Large ribosomal subunit protein eL18A (rpl1801), Schizosaccharomyces pombe

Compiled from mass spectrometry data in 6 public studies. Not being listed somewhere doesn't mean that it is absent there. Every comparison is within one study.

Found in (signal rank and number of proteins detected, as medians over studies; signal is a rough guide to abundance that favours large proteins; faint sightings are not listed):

  cultured cells	rank 170 of 2400 (3 studies, 150 to 420)

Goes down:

  phosphate-free medium for 8 h vs before starvation — Schizosaccharomyces pombe whole-cell lysates — 2.7×
  phosphate-free medium for 12 h vs before starvation — Schizosaccharomyces pombe whole-cell lysates — 4.1×
  phosphate-free medium for 24 h vs before starvation — Schizosaccharomyces pombe whole-cell lysates — 5.1×
  phosphate starvation for 12 h vs phosphate-replete medium — culture medium of Schizosaccharomyces pombe cells grown in defined synthetic medium for 12 h — 2.6× (n=3)

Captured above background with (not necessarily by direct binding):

  Epe1ΔN150-GFP pull-down vs untagged control — anti-GFP pull-downs from Schizosaccharomyces pombe cells — quantified only in Epe1ΔN150-GFP (n=3)